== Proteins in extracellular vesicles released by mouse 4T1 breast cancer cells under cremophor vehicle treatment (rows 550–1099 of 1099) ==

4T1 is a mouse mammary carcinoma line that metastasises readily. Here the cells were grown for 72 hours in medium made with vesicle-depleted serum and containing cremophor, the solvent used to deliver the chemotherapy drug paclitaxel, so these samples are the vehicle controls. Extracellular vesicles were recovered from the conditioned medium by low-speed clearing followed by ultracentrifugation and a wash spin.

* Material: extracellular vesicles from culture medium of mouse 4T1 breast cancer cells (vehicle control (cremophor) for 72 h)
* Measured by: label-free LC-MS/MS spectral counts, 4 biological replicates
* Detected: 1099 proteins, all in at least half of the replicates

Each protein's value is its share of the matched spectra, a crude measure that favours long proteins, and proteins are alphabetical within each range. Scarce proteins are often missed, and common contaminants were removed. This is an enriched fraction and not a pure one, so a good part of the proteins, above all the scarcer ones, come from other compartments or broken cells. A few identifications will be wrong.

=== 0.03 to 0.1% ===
Low molecular weight phosphotyrosine protein phosphatase (Acp1); Adenylosuccinate lyase (Adsl); Anillin (Anln); Coatomer subunit delta (Arcn1); Copper transport protein ATOX1 (Atox1); Sarcoplasmic/endoplasmic reticulum calcium ATPase 2 (Atp2a2); Bleomycin hydrolase (Blmh); Calcium/calmodulin-dependent protein kinase type II subunit delta (Camk2d); Calpain small subunit 1 (Capns1); Caspase-3 (Casp3); Caveolae-associated protein 1 (Cavin1); Chromobox protein homolog 3 (Cbx3); Leukocyte surface antigen CD47 (Cd47); CD82 antigen (Cd82); Ceruloplasmin (Cp); Complement component receptor 1-like protein (Cr1l); Cysteine-rich protein 1 (Crip1); Drebrin-like protein (Dbnl); DNA damage-binding protein 1 (Ddb1); Probable ATP-dependent RNA helicase DDX5 (Ddx5); DnaJ homolog subfamily A member 2 (Dnaja2); Dynamin-1-like protein (Dnm1l); Dedicator of cytokinesis protein 7 (Dock7); Ephrin-B1 (Efnb1); Eukaryotic translation initiation factor 2A (Eif2a); Eukaryotic translation initiation factor 3 subunit D (Eif3d); Eukaryotic translation initiation factor 3 subunit F (Eif3f); Eukaryotic translation initiation factor 3 subunit G (Eif3g); Eukaryotic translation initiation factor 4E (Eif4e).
Eukaryotic translation initiation factor 5B (Eif5b); Eukaryotic translation initiation factor 6 (Eif6); Elongin-C (Eloc); Endonuclease domain-containing 1 protein (Endod1); Band 4.1-like protein 5 (Epb41l5); Phenylalanine--tRNA ligase alpha subunit (Farsa); Flotillin-1 (Flot1); Flotillin-2 (Flot2); Far upstream element-binding protein 1 (Fubp1); Retrovirus-related Env polyprotein from Fv-4 locus (Fv4); RNA-binding protein FXR1 (Fxr1); Galactokinase (Galk1); Neutral alpha-glucosidase AB (Ganab); Stalled ribosome sensor GCN1 (Gcn1); Guanine nucleotide-binding protein subunit alpha-13 (Gna13); Guanine nucleotide-binding protein G(i) subunit alpha-3 (Gnai3); Guanine nucleotide-binding protein G(I)/G(S)/G(O) subunit gamma-12 (Gng12); Glypican-1 (Gpc1); Retinoic acid-induced protein 3 (Gprc5a); Glutathione reductase, mitochondrial (Gsr); High mobility group protein B2 (Hmgb2); Heterogeneous nuclear ribonucleoprotein D0 (Hnrnpd); Heterogeneous nuclear ribonucleoprotein H (Hnrnph1); Very-long-chain 3-oxoacyl-CoA reductase (Hsd17b12); IgE-binding protein (Iap); Immunoglobulin superfamily member 3 (Igsf3); IST1 homolog (Ist1); Lysosome-associated membrane glycoprotein 1 (Lamp1); Leucine--tRNA ligase, cytoplasmic (Lars1).
Lethal(2) giant larvae protein homolog 1 (Llgl1); Lymphocyte antigen 75 (Ly75); Microtubule-associated protein RP/EB family member 1 (Mapre1); Methionine--tRNA ligase, cytoplasmic (Mars); Putative helicase MOV-10 (Mov10); Myosin regulatory light chain 12B (Myl12b); N-alpha-acetyltransferase 15, NatA auxiliary subunit (Naa15); Nascent polypeptide-associated complex subunit alpha, muscle-specific form (Naca); Nicastrin (Ncstn); Neuropilin-2 (Nrp2); Nuclear migration protein nudC (Nudc); Obg-like ATPase 1 (Ola1); Polyadenylate-binding protein (Pabpc4); Programmed cell death protein 6 (Pdcd6); PDZ and LIM domain protein 7 (Pdlim7); Phosphoribosylformylglycinamidine synthase (Pfas); Prefoldin subunit 2 (Pfdn2); Prefoldin subunit 6 (Pfdn6); 14 kDa phosphohistidine phosphatase (Phpt1); Plakophilin-3 (Pkp3); Urokinase plasminogen activator surface receptor (Plaur); 1-phosphatidylinositol 4,5-bisphosphate phosphodiesterase beta-3 (Plcb3); Purine nucleoside phosphorylase (Pnp); cAMP-dependent protein kinase catalytic subunit alpha (Prkaca); Protein kinase, cAMP dependent regulatory, type II alpha (Prkar2a); Pre-mRNA-processing factor 19 (Prpf19); Ribose-phosphate pyrophosphokinase 1 (Prps1); Proteasome subunit alpha type-4 (Psma4); 26S proteasome regulatory subunit 4 (Psmc1).
26S proteasome regulatory subunit 7 (Psmc2); 26S proteasome regulatory subunit 6B (Psmc4); 26S proteasome regulatory subunit 8 (Psmc5); 26S proteasome non-ATPase regulatory subunit 1 (Psmd1); 26S proteasome non-ATPase regulatory subunit 11 (Psmd11); 26S proteasome non-ATPase regulatory subunit 12 (Psmd12); 26S proteasome non-ATPase regulatory subunit 3 (Psmd3); Ras-related protein Rab-18 (Rab18); Ras-related protein Rab-1B (Rab1b); Ras-related protein Rab-8A (Rab8a); Ras-related protein Ral-A (Rala); Ras-related protein Rap-1A (Rap1a); Ras-related protein Rap-2c (Rap2c); Ras GTPase-activating protein 3 (Rasa3); Protein XRP2 (Rp2); Ribose-5-phosphate isomerase (Rpia); Large ribosomal subunit protein eL29 (Rpl29); Large ribosomal subunit protein eL31 (Rpl31); Large ribosomal subunit protein eL43 (Rpl37a); Large ribosomal subunit protein eL38 (Rpl38); Small ribosomal subunit protein eS25 (Rps25); Small ribosomal subunit protein eS26 (Rps26); Small ribosomal subunit protein eS28 (Rps28); Reticulon-4 (Rtn4); Protein S100-A11 (S100a11); Endophilin-A2 (Sh3gl1); Serine hydroxymethyltransferase, mitochondrial (Shmt2); S-phase kinase-associated protein 1 (Skp1); Choline transporter-like protein 1 (Slc44a1).
Large neutral amino acids transporter small subunit 1 (Slc7a5); Sorting nexin-1 (Snx1); Sorting nexin-2 (Snx2); Sorting nexin 3 (Snx3); Sorting nexin-5 (Snx5); Sorting nexin-6 (Snx6); Proto-oncogene tyrosine-protein kinase Src (Src); Suppressor of tumorigenicity 14 protein homolog (St14); Stathmin (Stmn1); Activated RNA polymerase II transcriptional coactivator p15 (Sub1); Protein-glutamine gamma-glutamyltransferase 2 (Tgm2); Tubulointerstitial nephritis antigen-like (Tinagl1); Tubulin alpha-4A chain (Tuba4a); Tubulin beta-2A chain (Tubb2a); Twinfilin-1 (Twf1); Ubiquitin carboxyl-terminal hydrolase isozyme L3 (Uchl3); UDP-glucose 6-dehydrogenase (Ugdh); Ubiquitin carboxyl-terminal hydrolase 14 (Usp14); Ubiquitin carboxyl-terminal hydrolase 5 (Usp5); Protein Utrn (Utrn); Vacuolar protein sorting-associated protein 29 (Vps29); Vacuolar protein sorting-associated protein 4B (Vps4b); Tryptophan--tRNA ligase, cytoplasmic (Wars1); Xaa-Pro aminopeptidase 1 (Xpnpep1).

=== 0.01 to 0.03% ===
Acetoacetyl-CoA synthetase (Aacs); Acetyl-CoA acetyltransferase, mitochondrial (Acat1); Alpha-centractin (Actr1a); Aminoacylase-1 (Acy1); Disintegrin and metalloproteinase domain-containing protein 9 (Adam9); Adhesion G protein-coupled receptor L2 (Adgrl2); Adenosine kinase (Adk); Actin filament-associated protein 1 (Afap1); Afadin (Afdn); Protein Ahnak2 (Ahnak2); Activator of 90 kDa heat shock protein ATPase homolog 1 (Ahsa1); A-kinase anchor protein 9 (Akap9); Delta-aminolevulinic acid dehydratase (Alad); Aldehyde dehydrogenase, mitochondrial (Aldh2); 4-trimethylaminobutyraldehyde dehydrogenase (Aldh9a1); Rabankyrin-5 (Ankfy1); Acidic leucine-rich nuclear phosphoprotein 32 family member A (Anp32a); Acidic leucine-rich nuclear phosphoprotein 32 family member B (Anp32b); AP-2 complex subunit alpha-2 (Ap2a2); Acylamino-acid-releasing enzyme (Apeh); ADP-ribosylation factor-like protein 8B (Arl8b); Sodium/potassium-transporting ATPase subunit beta-1 (Atp1b1); V-type proton ATPase subunit G 1 (Atp6v1g1); Tyrosine-protein kinase receptor UFO (Axl); Beta-2-microglobulin (B2m); Large proline-rich protein BAG6 (Bag6); Myc box-dependent-interacting protein 1 (Bin1); Biliverdin reductase A (Blvra).
3'(2'),5'-bisphosphate nucleotidase 1 (Bpnt1); Protein BRICK1 (Brk1); BRO1 domain-containing protein BROX (Brox); Transcription factor BTF3 (Btf3); Mitotic checkpoint protein BUB3 (Bub3); Basic leucine zipper and W2 domain-containing protein 1 (Bzw1); Complement C3 (C3); Calpain-1 catalytic subunit (Capn1); Histone-arginine methyltransferase CARM1 (Carm1); Catalase (Cat); CD276 antigen (Cd276); CD2-associated protein (Cd2ap); Serine/threonine-protein kinase MRCK beta (Cdc42bpb); Cadherin-1 (Cdh1); Centrosomal protein of 162 kDa (Cep162); Centrosomal protein of 290 kDa (Cep290); Centrosome-associated protein 350 (Cep350); Centrosomal protein of 55 kDa (Cep55); Cingulin (Cgn); Charged multivesicular body protein 1a (Chmp1a); Cysteine and histidine-rich domain-containing protein 1 (Chordc1); Clathrin light chain B (Cltb); Clusterin (Clu); UMP-CMP kinase (Cmpk1); Cytosolic non-specific dipeptidase (Cndp2); Calponin-3 (Cnn3); Metal transporter CNNM4 (Cnnm4); 2',3'-cyclic-nucleotide 3'-phosphodiesterase (Cnp).
Collagen alpha-1(XVIII) chain (Col18a1); Collagen alpha-1(IV) chain (Col4a1); Collagen alpha-1(VII) chain (Col7a1); Coatomer subunit beta' (Copb2); Coatomer subunit epsilon (Cope); Coatomer subunit gamma-1 (Copg1); COP9 signalosome complex subunit 2 (Cops2); COP9 signalosome complex subunit 4 (Cops4); Coactosin-like protein (Cotl1); Cytochrome c oxidase subunit 5A, mitochondrial (Cox5a); Adapter molecule crk (Crk); Rootletin (Crocc); Citrate synthase, mitochondrial (Cs); Casein kinase II subunit alpha (Csnk2a1); Casein kinase II subunit beta (Csnk2b); Cathepsin B (Ctsb); NADH-cytochrome b5 reductase 3 (Cyb5r3); Cytochrome c, somatic (Cycs); m7GpppX diphosphatase (Dcps); Dynactin subunit 2 (Dctn2); N(G),N(G)-dimethylarginine dimethylaminohydrolase 1 (Ddah1); Putative hydrolase DDAH2 (Ddah2); ATP-dependent RNA helicase DDX1 (Ddx1); Probable ATP-dependent RNA helicase DDX17 (Ddx17); ATP-dependent RNA helicase DDX19A (Ddx19a); Probable ATP-dependent RNA helicase DDX6 (Ddx6); ATP-dependent RNA helicase DHX15 (Dhx15); ATP-dependent RNA helicase A (Dhx9).
Disks large homolog 1 (Dlg1); Dihydrolipoyllysine-residue succinyltransferase component of 2-oxoglutarate dehydrogenase complex, mitochondrial (Dlst); Dystrophin (Dmd); Dynein heavy chain 17, axonemal (Dnah17); Dynein axonemal heavy chain 2 (Dnah2); Dynein axonemal heavy chain 5 (Dnah5); Protein Dnah6 (Dnah6); 5-hydroxymethyl-dUMP N-hydrolase (Dnph1); Dipeptidyl peptidase 3 (Dpp3); Dystonin (Dst); Deoxyuridine 5'-triphosphate nucleotidohydrolase (Dut); Cytoplasmic dynein 1 intermediate chain 2 (Dync1i2); Cytoplasmic dynein 2 heavy chain 1 (Dync2h1); Dynein light chain 1, cytoplasmic (Dynll1); Protein EFR3 homolog A (Efr3a); EH domain-containing protein 2 (Ehd2); Eukaryotic translation initiation factor 1A, X-chromosomal (Eif1ax); Eukaryotic translation initiation factor 3 subunit E (Eif3e); Eukaryotic translation initiation factor 3 subunit H (Eif3h); Eukaryotic translation initiation factor 3 subunit K (Eif3k); Eukaryotic translation initiation factor 3 subunit L (Eif3l); Eukaryotic translation initiation factor 4B (Eif4b); ELAV-like protein 1 (Elavl1); Elongin-B (Elob); Ectonucleoside triphosphate diphosphohydrolase 3 (Entpd3); Ephrin type-B receptor 2 (Ephb2); Epidermal growth factor receptor kinase substrate 8 (Eps8); Epidermal growth factor receptor kinase substrate 8-like protein 2 (Eps8l2).
Enhancer of rudimentary homolog (Erh); Eukaryotic peptide chain release factor subunit 1 (Etf1); Junctional adhesion molecule A (F11r); Protein Fam186a (Fam186a); Protein FAM234A (Fam234a); Protein Fat1 (Fat1); Fermitin family homolog 2 (Fermt2); Fumarate hydratase, mitochondrial (Fh); Four and a half LIM domains protein 2 (Fhl2); Protein flightless-1 homolog (Flii); Fibrous sheath-interacting protein 2 (Fsip2); Rab GDP dissociation inhibitor alpha (Gdi1); Golgi-associated plant pathogenesis-related protein 1 (Glipr2); Glyoxalase domain-containing protein 4 (Glod4); Glutaredoxin-3 (Glrx3); Protein Gm8251 (Gm8251); Glia maturation factor beta (Gmfb); GMP synthase [glutamine-hydrolyzing] (Gmps); Guanine nucleotide-binding protein subunit alpha-11 (Gna11); Guanine nucleotide-binding protein G(I)/G(S)/G(O) subunit gamma-10 (Gng10); Golgin subfamily A member 7 (Golga7); Protein Golgb1 (Golgb1); Phospholipid hydroperoxide glutathione peroxidase GPX4 (Gpx4); Growth factor receptor-bound protein 2 (Grb2); Histone H1.3 (H1-3); Histidine--tRNA ligase, cytoplasmic (Hars1); Hepatoma-derived growth factor (Hdgf); Vigilin (Hdlbp).
Hepatocyte growth factor-regulated tyrosine kinase substrate (Hgs); High mobility group protein HMG-I/HMG-Y (Hmga1); Heme oxygenase 2 (Hmox2); Heterogeneous nuclear ribonucleoproteins C1/C2 (Hnrnpc); Protein Hnrnpr (Hnrnpr); Heat shock 70 kDa protein 1A (Hspa1a); Hypoxia up-regulated protein 1 (Hyou1); Isocitrate dehydrogenase [NADP], mitochondrial (Idh2); Isopentenyl-diphosphate Delta-isomerase 1 (Idi1); Insulin-like growth factor 2 mRNA-binding protein 2 (Igf2bp2); Insulin receptor (Insr); Importin-7 (Ipo7); Importin-9 (Ipo9); E3 ubiquitin-protein ligase Itchy (Itch); Integrin beta-3 (Itgb3); Inosine triphosphate pyrophosphatase (Itpa); Far upstream element-binding protein 2 (Khsrp); Kin of IRRE-like protein 1 (Kirrel1); Kinesin light chain 1 (Klc1); Importin subunit alpha-1 (Kpna2); Importin subunit alpha-4 (Kpna3); Kinectin (Ktn1); Ladinin-1 (Lad1); Laminin subunit alpha-5 (Lama5); Laminin subunit gamma-1 (Lamc1); LIM and senescent cell antigen-like-containing domain protein 1 (Lims1); Lamin-B1 (Lmnb1); Leucyl-cystinyl aminopeptidase (Lnpep).
Lipoma-preferred partner homolog (Lpp); Prolow-density lipoprotein receptor-related protein 1 (Lrp1); Leucine-rich repeat-containing protein 59 (Lrrc59); Tyrosine-protein kinase Lyn (Lyn); Acyl-protein thioesterase 2 (Lypla2); Cation-dependent mannose-6-phosphate receptor (M6pr); Microtubule-actin cross-linking factor 1 (Macf1); Mesencephalic astrocyte-derived neurotrophic factor (Manf); Dual specificity mitogen-activated protein kinase kinase 1 (Map2k1); Microtubule-associated protein 4 (Map4); Map4k4 protein (Map4k4); Cell surface glycoprotein MUC18 (Mcam); Protein Mdn1 (Mdn1); Methionine aminopeptidase 1 (Metap1); Proliferation marker protein Ki-67 (Mki67); Multivesicular body subunit 12A (Mvb12a); Myosin-2 (Myh2); Unconventional myosin-Id (Myo1d); Unconventional myosin-Ie (Myo1e); Nicotinamide phosphoribosyltransferase (Nampt); N-acetylneuraminate-9-phosphate synthase (Nans); NAD(P)H-hydrate epimerase (Naxe); Protein Neb (Neb); E3 ubiquitin-protein ligase NEDD4 (Nedd4); NHS-like protein 3 (Nhsl3); 5'(3')-deoxyribonucleotidase, cytosolic type (Nt5c); Cytosolic purine 5'-nucleotidase (Nt5c2); ADP-sugar pyrophosphatase (Nudt5).
Nuclear transport factor 2 (Nutf2); Obscurin (Obscn); Osteoclast-stimulating factor 1 (Ostf1); Serine/threonine-protein kinase OSR1 (Oxsr1); Platelet-activating factor acetylhydrolase IB subunit alpha1 (Pafah1b3); Poly(rC)-binding protein 2 (Pcbp2); Protein-L-isoaspartate O-methyltransferase (Pcmt1); Pericentrin (Pcnt); Programmed cell death protein 5 (Pdcd5); Myomegalin (Pde4dip); Prefoldin subunit 1 (Pfdn1); Prefoldin subunit 5 (Pfdn5); ATP-dependent 6-phosphofructokinase, platelet type (Pfkp); Phosphoglucomutase-1 (Pgm1); Membrane-associated progesterone receptor component 1 (Pgrmc1); Prohibitin 1 (Phb1); Peptidyl-prolyl cis-trans isomerase NIMA-interacting 1 (Pin1); Type 1 phosphatidylinositol 4,5-bisphosphate 4-phosphatase (Pip4p1); Phosphatidylinositol transfer protein alpha isoform (Pitpna); Phosphatidylinositol transfer protein beta isoform (Pitpnb); Plakophilin-2 (Pkp2); Phospholipase A-2-activating protein (Plaa); 1-phosphatidylinositol 4,5-bisphosphate phosphodiesterase gamma-2 (Plcg2); Phospholipid scramblase 1 (Plscr1); Phospholipid scramblase 3 (Plscr3); NADPH--cytochrome P450 reductase (Por); Amidophosphoribosyltransferase (Ppat); Protein phosphatase 1 regulatory subunit 12A (Ppp1r12a).
Protein phosphatase 1 regulatory subunit 12B (Ppp1r12b); Serine/threonine-protein phosphatase 2A 55 kDa regulatory subunit B alpha isoform (Ppp2r2a); cAMP-dependent protein kinase type I-alpha regulatory subunit (Prkar1a); Protein kinase C (Prkca); Protein kinase C delta type (Prkcd); Glucosidase 2 subunit beta (Prkcsh); MCG6846, isoform CRA_c (Prpsap1); Proteasome subunit beta type-2 (Psmb2); Proteasome subunit beta type-3 (Psmb3); Proteasome subunit beta type-5 (Psmb5); Proteasome subunit beta type-7 (Psmb7); 26S proteasome regulatory subunit 6A (Psmc3); 26S proteasome non-ATPase regulatory subunit 13 (Psmd13); 26S proteasome non-ATPase regulatory subunit 14 (Psmd14); 26S proteasome non-ATPase regulatory subunit 4 (Psmd4); 26S proteasome non-ATPase regulatory subunit 6 (Psmd6); 26S proteasome non-ATPase regulatory subunit 7 (Psmd7); Proteasome activator complex subunit 1 (Psme1); Proteasome activator complex subunit 2 (Psme2); Protein tyrosine phosphatase type IVA 2 (Ptp4a2); Tyrosine-protein phosphatase non-receptor type 11 (Ptpn11); Tyrosine-protein phosphatase non-receptor type 23 (Ptpn23); Receptor-type tyrosine-protein phosphatase (Ptpra); Receptor-type tyrosine-protein phosphatase kappa (Ptprk); Transcriptional activator protein Pur-alpha (Pura); Paxillin (Pxn); Ras-related protein Rab-10 (Rab10); Ras-related protein Rab-31 (Rab31).
E3 SUMO-protein ligase RanBP2 (Ranbp2); Ran GTPase-activating protein 1 (Rangap1); Rap1 GTPase-GDP dissociation stimulator 1 (Rap1gds1); Histone-binding protein RBBP4 (Rbbp4); Histone-binding protein RBBP7 (Rbbp7); Rho-related GTP-binding protein RhoB (Rhob); Dolichyl-diphosphooligosaccharide--protein glycosyltransferase subunit 1 (Rpn1); Small ribosomal subunit protein eS27 (Rps27); Small ribosomal subunit protein uS14 (Rps29); RNA-splicing ligase RtcB homolog (Rtcb); Protein S100-A4 (S100a4); Sacsin (Sacs); Syntenin-2 (Sdcbp2); Protein transport protein Sec23B (Sec23b); Protein Sec24c (Sec24c); SERPINE1 mRNA-binding protein 1 (Serbp1); Splicing factor 3B subunit 3 (Sf3b3); Splicing factor, proline- and glutamine-rich (Sfpq); Small glutamine-rich tetratricopeptide repeat-containing protein alpha (Sgta); Serine hydroxymethyltransferase, cytosolic (Shmt1); Solute carrier family 25 member 3 (Slc25a3); Anion exchange protein (Slc4a7); High affinity cationic amino acid transporter 1 (Slc7a1); Staphylococcal nuclease domain-containing protein 1 (Snd1); Small nuclear ribonucleoprotein Sm D2 (Snrpd2); Small nuclear ribonucleoprotein Sm D3 (Snrpd3); Small nuclear ribonucleoprotein-associated protein N (Snrpn); Sorting nexin-9 (Snx9).
Sepiapterin reductase (Spr); Protein Sptbn2 (Sptbn2); Signal recognition particle 14 kDa protein (Srp14); Signal recognition particle 9 kDa protein (Srp9); Signal recognition particle receptor subunit alpha (Srpra); Serine/arginine-rich splicing factor 3 (Srsf3); Lupus La protein homolog (Ssb); Signal transducing adapter molecule 1 (Stam); Serine/threonine-protein kinase 24 (Stk24); E3 ubiquitin-protein ligase CHIP (Stub1); Syntaxin-12 (Stx12); Syntaxin-4 (Stx4); Syntaxin-7 (Stx7); Syntaxin-binding protein 2 (Stxbp2); Protein SGT1 homolog (Sugt1); Nesprin-1 (Syne1); Nesprin-2 (Syne2); Tumor-associated calcium signal transducer 2 (Tacstd2); TAR DNA-binding protein 43 (Tardbp); Transcription elongation factor A protein 1 (Tcea1); Protein Tfg (Tfg); Thimet oligopeptidase (Thop1); Mitochondrial import inner membrane translocase subunit Tim8 A (Timm8a1); TIP41-like protein (Tiprl); Tight junction protein 1 (Tjp1); Transmembrane emp24 domain-containing protein 10 (Tmed10); Cell cycle control protein 50A (Tmem30a); Transportin-1 (Tnpo1).
Tumor protein D52 (Tpd52); TRIO and F-actin-binding protein (Triobp); Cdc42-interacting protein 4 (Trip10); Tetraspanin-14 (Tspan14); Tubulin--tyrosine ligase-like protein 12 (Ttll12); Thioredoxin domain-containing protein 17 (Txndc17); Thioredoxin domain-containing protein 5 (Txndc5); Thioredoxin-like protein 1 (Txnl1); SUMO-activating enzyme subunit 2 (Uba2); Ubiquitin-like modifier-activating enzyme 6 (Uba6); Ubiquitin-conjugating enzyme E2 D3 (Ube2d3); SUMO-conjugating enzyme UBC9 (Ube2i); Ubiquitin-conjugating enzyme E2 K (Ube2k); NEDD8-conjugating enzyme Ubc12 (Ube2m); Ubiquitin-conjugating enzyme E2 variant 2 (Ube2v2); UDP-glucose:glycoprotein glucosyltransferase 1 (Uggt1); General vesicular transport factor p115 (Uso1); Vesicle-associated membrane protein-associated protein A (Vapa); Prefoldin subunit 3 (Vbp1); Intermembrane lipid transfer protein VPS13C (Vps13c); Protein Vps13d (Vps13d); Vacuolar protein sorting-associated protein 37C (Vps37c); Actin-binding protein WASF2 (Wasf2); Exportin-1 (Xpo1); Exportin-7 (Xpo7); Zyxin (Zyx).

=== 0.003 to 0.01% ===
ATP-binding cassette sub-family A member 13 (Abca13); ATP-binding cassette sub-family F member 2 (Abcf2); Disintegrin and metalloproteinase domain-containing protein 17 (Adam17); Putative adenosylhomocysteinase 3 (Ahcyl2); Ankyrin-3 (Ank3); DNA repair nuclease/redox regulator APEX1 (Apex1); V-type proton ATPase subunit E 1 (Atp6v1e1); Serine/threonine-protein kinase ATR (Atr); BTB/POZ domain-containing protein 7 (Btbd7); Citron Rho-interacting kinase (Cit); Cytoskeleton-associated protein 5 (Ckap5); Coronin-7 (Coro7); Cullin 5 (Cul5); Dynactin subunit 1 (Dctn1); ATP-dependent RNA helicase DDX39A (Ddx39a); Dynein axonemal heavy chain 3 (Dnah3); Dynein axonemal heavy chain 8 (Dnah8); Dynein, axonemal, heavy chain 9 (Dnah9); Protein Dnahc11 (Dnahc11); Cytoplasmic dynein 1 light intermediate chain 1 (Dync1li1); Eukaryotic translation initiation factor 4 gamma 2 (Eif4g2); Endoglin (Eng); Erlin-2 (Erlin2); Envoplakin (Evpl); FERM and PDZ domain-containing protein 4 (Frmpd4); Glutamate dehydrogenase 1, mitochondrial (Glud1); Hemicentin-1 (Hmcn1); Hyaluronidase-2 (Hyal2); Hydrocephalus-inducing protein (Hydin); Importin-4 (Ipo4).
Inositol 1,4,5-trisphosphate-gated calcium channel ITPR3 (Itpr3); Kinesin-like protein KIF26A (Kif26a); Endoribonuclease LACTB2 (Lactb2); Laminin subunit alpha-2 (Lama2); Lysyl oxidase homolog 4 (Loxl4); S-adenosylmethionine synthase isoform type-2 (Mat2a); Unconventional myosin-VI (Myo6); Unconventional myosin-IXa (Myo9a); N-alpha-acetyltransferase 10 (Naa10); Nuclear autoantigenic sperm protein (Nasp); Protein Nav2 (Nav2); Protein Nbeal1 (Nbeal1); Vesicle-fusing ATPase (Nsf); Phosphopentomutase (Pgm2); Glycerol-3-phosphate phosphatase (Pgp); Protein arginine N-methyltransferase 1 (Prmt1); Protein PRRC2C (Prrc2c); Glycogen phosphorylase, brain form (Pygb); Dihydropteridine reductase (Qdpr); Ras-related protein Rab-34 (Rab34); DNA repair protein RAD50 (Rad50); RNA transcription, translation and transport factor protein (RTRAF); Phosphatidylinositol-3-phosphatase SAC1 (Sacm1l); SUMO-activating enzyme subunit 1 (Sae1); Probable helicase senataxin (Setx); U1 small nuclear ribonucleoprotein 70 kDa (Snrnp70); Spatacsin (Spg11); Serine/arginine-rich splicing factor 1 (Srsf1); Syntaxin-binding protein 1 (Stxbp1); Protein TALPID3 (Talpid3).
Tudor domain-containing protein 6 (Tdrd6); DNA topoisomerase 1 (Top1); DNA topoisomerase 2-alpha (Top2a); E3 ubiquitin-protein ligase UBR4 (Ubr4); UBX domain-containing protein 1 (Ubxn1); Zinc finger protein 318 (Znf318); Zinc finger protein 638 (Znf638).

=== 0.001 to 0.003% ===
Peripheral plasma membrane protein CASK (Cask); Dip2c protein (Dip2c); Protein Fryl (Fryl); Heterogeneous nuclear ribonucleoprotein M (Hnrnpm); Protein Lmo7 (Lmo7); Matrin-3 (Matr3); Prostaglandin reductase 1 (Ptgr1); Ubiquitin-associated protein 2-like (Ubap2l); WD repeat and FYVE domain-containing protein 3 (Wdfy3).